# Plasmodium berghei PBANKA_0925400, dynein heavy chain, putative

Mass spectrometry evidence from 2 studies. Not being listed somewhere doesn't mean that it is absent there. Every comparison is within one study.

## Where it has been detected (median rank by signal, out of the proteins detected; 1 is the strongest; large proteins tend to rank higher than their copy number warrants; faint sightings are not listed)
zygotes; rank 450 of 1200 (1 study)

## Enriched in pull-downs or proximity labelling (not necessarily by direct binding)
mCherry-PP1c pull-down vs wild-type control pull-down — anti-RFP pull-downs from Plasmodium berghei ANKA gametocytes — 3x (n=5)
mCherry-PP1c pull-down vs wild-type control pull-down — anti-RFP pull-downs from Plasmodium berghei ANKA schizonts — 3x (n=5)